Mouse bone marrow-derived macrophages after engulfing heat-killed E. coli for 18 h versus unstimulated (positive-ion LC-MS)

Wild-type mouse bone marrow-derived macrophages were exposed to heat-killed E. coli grown on uniformly 13C-labelled glucose, washed, and harvested 18 h later, with unstimulated macrophages from the same mice as controls. Bacterial components activate macrophage innate immune pathways, and digested bacteria supply amino acids and carbon to the host cell.

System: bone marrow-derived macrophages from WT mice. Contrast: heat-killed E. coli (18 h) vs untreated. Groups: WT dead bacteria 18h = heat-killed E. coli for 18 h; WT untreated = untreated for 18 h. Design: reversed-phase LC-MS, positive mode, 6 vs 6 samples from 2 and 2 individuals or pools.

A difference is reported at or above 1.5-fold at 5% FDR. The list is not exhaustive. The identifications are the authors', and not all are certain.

Of 55 compounds compared, 1 was higher and 1 lower in “WT dead bacteria 18h” than in “WT untreated”.

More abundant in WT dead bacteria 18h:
Citrulline: 3.9×, 6/6 agree

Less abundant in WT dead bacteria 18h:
Spermine: 6.6×, 6/6 agree

Citrulline rises about fourfold, consistent with inducible nitric oxide synthase converting arginine to nitric oxide and citrulline. Spermine drops several-fold. The six replicates per group come from only two mice. Because the bacteria are 13C-labelled, a fall in a metabolite measured in its unlabelled form can partly reflect incorporation of bacterial carbon.